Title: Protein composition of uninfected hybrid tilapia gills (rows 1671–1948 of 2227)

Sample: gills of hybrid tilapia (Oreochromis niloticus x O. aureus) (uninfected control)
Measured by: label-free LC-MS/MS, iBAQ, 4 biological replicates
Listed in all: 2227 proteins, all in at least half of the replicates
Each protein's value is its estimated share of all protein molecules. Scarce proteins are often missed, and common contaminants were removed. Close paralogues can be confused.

id	protein name	share (ppm)
ENSONIP00000020654.2		17
tmed2	transmembrane p24 t	17
ENSONIP00000063776.1	L-rhamnose-binding lectin CSL3	17
ENSONIP00000034330.1	complement C1q-like protein 4	17
TUBA4A	tubulin alpha ch	17
ENSONIP00000021179.2	elastin microfibril interfacer 3a	17
ENSONIP00000061806.1	TRPM8 channel-associated factor homol	17
ap1g1	adaptor related pr	17
psmg2	proteasome assembl	17
fech	ferrochelatase	17
ugt5f1	UDP glucuronosyltr	17
khsrp	far upstream eleme	17
ENSONIP00000079648.1	haptoglobin	16
mybpc3	myosin binding pr	16
sf1	splicing factor 1	16
paics	uncharacterized LO	16
neu1	neuraminidase 1	16
sephs1	selenophosphate s	16
polr2b	RNA polymerase II	16
isoc2	isochorismatase do	16
ENSONIP00000035321.1	nectin-2	16
mcamb	melanoma cell adhe	16
ENSONIP00000017280.1	apolipoprotein Eb	16
srsf11	serine and argini	16
nup107	nucleoporin 107	16
B_TRINITY_DN51935_c0_g1_i2_i1.p1		16
prkcba	protein kinase C b	16
ENSONIP00000003054.2	granzyme B	16
agpat5	1-acylglycerol-3-	16
rcc2	regulator of chromo	16
faf1	Fas associated fact	16
mcm2	minichromosome maint	16
snx6	sorting nexin 6	16
TINAGL1	tubulointerstit	16
ENSONIP00000047730.1	calcium/calmodulin-dependent protein	16
hmgcl	3-hydroxy-3-methy	16
tm9sf3	transmembrane 9	16
hip1rb	huntingtin-inter	16
ENSONIP00000034166.1		16
eif2s2	eukaryotic transl	16
ENSONIP00000057214.1		16
mri1	methylthioribose-1-	16
elmo1	engulfment and ce	16
hnrnpd	heterogeneous nuc	16
ENSONIP00000060052.1	rho GTPase-activating protein 1	15
tfr1a	transferrin recepto	15
thop1	thimet oligopepti	15
cryz	crystallin zeta	15
tbk1	TANK binding kinas	15
dctn3	dynactin subunit	15
myoz2b	myozenin-2	15
ESYT2	extended synaptot	15
sec23a	Sec23 homolog A,	15
ENSONIP00000006703.2	serine/threonine-protein kinase 4	15
mpz	myelin protein zero	15
mcm5	minichromosome mainte	15
sec24c	SEC24 homolog C,	15
rab27a	RAB27A, member RAS	15
B_TRINITY_DN57169_c0_g1_i1_i1.p1		15
serbp1a	plasminogen act	15
ENSONIP00000057213.1		15
PTX3	pentraxin 3	15
actc2	actin alpha cardia	15
cpt2	carnitine palmitoyl	15
pdhx	pyruvate dehydrogena	15
prkaa1	Oreochromis niloti	15
NOMO1	nodal modulator 1	15
calm1b	calmodulin 2	15
ppid	peptidylprolyl isome	15
snrpa1	small nucle	15
sh3gl1b	endophilin-A2	14
tap1	transporter 1, ATP	14
AMPD3	AMP deaminase 3	14
ENSONIP00000041703.1	sarcoplasmic/endoplasmic reticulum ca	14
ENSONIP00000008962.2		14
PPP3CA	protein phosphata	14
zgc:158803	putative RNA-	14
ppp2r2d	protein phosphat	14
tcea1	transcription elon	14
fn1a	fibronectin	14
pleca	plectin	14
rab5b	ras-related protei	14
vps35	VPS35 retromer comple	14
slc4a1b	solute carrier f	14
capn9	calpain 9	14
ENSONIP00000076291.1		14
ENSONIP00000073487.1	L-amino-acid oxidase	14
ENSONIP00000071742.1	E3 ubiquitin-protein ligase TR	14
ENSONIP00000019080.1	complement component C7	14
ENSONIP00000011411.2		14
aldh3b1	aldehyde dehydrogen	14
agps	alkylglycerone phos	14
stt3b	STT3 oligosaccharylt	14
ENSONIP00000015231.2		14
ENSONIP00000019637.2		14
wasf2	WASP family member	14
ENSONIP00000022637.2	leukocyte elastase inhibitor	14
ENSONIP00000025380.1	serpin family A member 10	14
slc25a24	solute carrier	14
bcam	basal cell adhesio	13
slc27a1a	solute carrier f	13
ARHGEF6	Rac/Cdc42 guanin	13
psmd6	proteasome 26S sub	13
spra	sepiapterin reductas	13
edc4	enhancer of mRNA decap	13
stat5a	signal transducer	13
tomm34	translocase	13
prpf6	pre-mRNA processin	13
aimp1a	aminoacyl tRNA sy	13
ENSONIP00000067000.1		13
matn4	matrilin 4	13
ENSONIP00000040968.1	serrate RNA effector molecule homolo	13
prpf4	pre-mRNA processing	13
gpd2	glycerol-3-phosphat	13
ENSONIP00000068348.1		13
SPTBN2	spectrin beta ch	13
arg1	arginase-1	13
cmasa	N-acylneuraminate	13
lin7c	lin-7 homolog C, c	13
gcat	glycine C-acetyltrans	13
ALDH18A1	aldehyde dehydr	13
sugt1	SGT1 homolog, MIS12	13
gcdhb	glutaryl-CoA dehydrog	13
man2b1	mannosidase alpha c	13
STAG2	stromal antigen 2b	13
XPO1	exportin-1	13
sgta	small glutamine-ri	13
PFKP	phosphofructokinas	13
ENSONIP00000016142.1	annexin A1-like	13
dpp9	dipeptidyl peptida	13
ENSONIP00000072754.1	ubiquitin conjugating enzyme E2 M	13
stard14	START domain-cont	13
mccc1	methylcrotonoyl-C	13
as3mt	arsenite methyltran	13
nploc4	NPL4 homolog, ubiqu	13
ilf2	interleukin enhanc	12
trim16	tripartite motif-co	12
crlf3	cytokine receptor	12
ilf3b	interleukin enhancer	12
sh3gl1a	endophilin-A2	12
ENSONIP00000054316.1		12
ENSONIP00000039257.1	protein O-GlcNAcase	12
FMNL1	formin-like 1a	12
llgl2	LLGL scribble cell	12
tra2a	transformer 2 alph	12
wtap	WT1 associated prot	12
c8b	Oreochromis niloticus	12
unc45a	unc-45 myosin cha	12
ENSONIP00000081636.1	arachidonate 12-lipoxygenase, 12R-typ	12
CA6	carbonic anhydrase	12
pafah1b1b	lissencephaly	12
hspa8b	heat shock cognat	12
dnpep	aspartyl aminopept	12
D_TRINITY_DN58947_c0_g1_i4_i1.p1		12
u2af2a	U2 small nuclear	12
ASS1	argininosuccinate sy	12
ENSONIP00000075491.1		12
psmb9a	proteasome subunit	12
acot9.2	acyl-CoA thioester	12
trnau1apa	tRNA selenocys	12
mffa	mitochondrial fiss	12
acat2	acetyl-CoA acetylt	12
parvaa	alpha-parvin	12
srp54	signal recognition	12
sacm1la	SAC1 like phosph	12
AP2A2	adaptor related pro	12
ENSONIP00000017576.1	glycolipid transfer protein	12
ctsa	cathepsin A	12
ENSONIP00000005309.2	alpha-2-macroglobulin	12
mcm4	minichromosome main	12
lemd3	LEM domain containing	11
nucb2a	nucleobindin-2	11
MYOF	myoferlin like	11
papss1	3-phosphoadenosin	11
ENSONIP00000063120.1	SWI/SNF related, matrix associated,	11
DCTN1	dynactin subunit 1	11
snrnp200	small nuclear r	11
ENSONIP00000040723.1	acylaminoacyl-peptide hydrolase	11
asrgl1	asparaginase and	11
nudt9	nudix hydrolase 9	11
ENSONIP00000022889.1	antigen peptide transporter 2	11
carm1	coactivator-associate	11
ENSONIP00000076146.1		11
tmed7	transmembrane p24	11
pck2	phosphoenolpyruvate	11
ENSONIP00000053058.1	granzyme G	11
ap2m1a	adaptor related p	11
ENSONIP00000010996.2	nipsnap homolog 2	11
EMILIN2		11
tomm70a	translocase of o	11
ENSONIP00000050181.1		11
nckap1	NCK associated pro	11
POLR2A	polymerase (RNA) I	11
otub1b	OTU deubiquitinase,	11
plcg2	phospholipase C, gamm	11
akt2	RAC-beta serine/thr	11
UTRN	utrophin	11
pdcd6	programmed cell de	11
ENSONIP00000063860.1	protein asteroid homolog 1	11
gpa33a	cell surface A33 a	11
gnai3	guanine nucleotide	11
mmut	methylmalonyl CoA mu	11
ethe1	ETHE1 persulfide d	11
phex	phosphate regulatin	11
pafah1b1a	platelet activ	11
rela	RELA proto-oncogene, N	11
lrrc47	leucine rich rep	11
ENSONIP00000021406.2		11
ENSONIP00000012154.2		11
FKBP15	FKBP prolyl isomera	11
dnm1l	dynamin-1-like prot	10
macroh2a1	core histone	10
hpdb	4-hydroxyphenylpyru	10
prpf31		10
AGL	amylo-alpha-1, 6-gluc	10
ENSONIP00000014463.2	oxoglutarate (alpha-ketoglutarate) dehy	10
akr7a3	aldo-keto reductas	10
TPP2	tripeptidyl peptidas	10
exoc7	exocyst complex comp	10
thoc1	THO complex 1	10
prozb	vitamin K-dependen	10
scrn3	secernin 3	10
DNAJA2	DnaJ heat shock p	10
xpo7	exportin 7	10
rbmx	RNA binding motif p	10
ENSONIP00000006636.2	pre-mRNA-processing factor 39	10
tm9sf4	transmembrane 9 s	10
parp1	poly(ADP-ribose) p	10
tmem214	transmembrane pr	10
emsy	EMSY transcription	10
nup155	nucleoporin 155	9.9
pdxdc1	pyridoxal dependent	9.9
ENSONIP00000069915.1	NACHT, LRR and PYD domains-containing p	9.9
spint1b	kunitz-type pro	9.9
xrcc5	X-ray repair cross	9.9
ENSONIP00000075361.1		9.9
CA12	carbonic anhydrase	9.9
ENSONIP00000035075.1	cyclin-dependent kinase 4 inhibitor B	9.8
FCGBP	Fc fragment of IgG	9.8
gnsb	glucosamine (N-acetyl)	9.7
psmb13a	proteasome subunit	9.7
DLG3	discs large MAGUK sc	9.7
fnta	farnesyltransferase,	9.7
atp6v1h	ATPase H+ transp	9.7
ENSONIP00000012246.2	3-oxo-5-beta-steroid 4-dehydrogenase	9.6
hnrnpa3	heterogeneous nu	9.6
ENSONIP00000038454.1	SH3 domain containing kinase binding	9.6
ENSONIP00000024130.2	LIM domain and actin-binding protein	9.6
gsk3aa	glycogen synthase k	9.5
igf2bp1	insulin-like growt	9.5
ALOX15B	arachidonate 15	9.5
hpca	hippocalcin-like p	9.5
zgc:162698	transmembrane	9.5
zgc:91999	protein kinase	9.4
MAPK14	mitogen-activated	9.4
ENSONIP00000000502.2	collagen alpha-1(XVII) chain	9.4
ENSONIP00000079828.1	interferon-induced protein 44	9.4
cwf19l1	CWF19 like cell	9.4
ENSONIP00000015693.2	alpha-2-macroglobulin-like protein 1	9.3
ENSONIP00000030500.1		9.2
ENSONIP00000080239.1	GTPase IMAP family member 4-like	9.2
psmg1	proteasome (proso	9.2
TNS1	tensin 1b	9.2
pkp3a	plakophilin 3	9.1
metap2b	methionyl amino	9.1
exosc2	exosome component	9.1
ARHGAP45		9.1
ABR	ABR activator of RhoGE	9.1
ENSONIP00000079329.1	carnitine O-palmitoyltransferase 1, liv	9.1
rfc2	replication factor C	9.1
ENSONIP00000037732.1	sarcoplasmic/endoplasmic reticulum ca	9
TPR	nucleoprotein TPR	9
pdlim5b	PDZ and LIM doma	8.9
DGLUCY	D-glutamate cycl	8.9
agt	angiotensinogen	8.9
nup160	nucleoporin 160	8.9
TMEM8B	methylcrotonoyl-C	8.9
rel	REL proto-oncogene,	8.9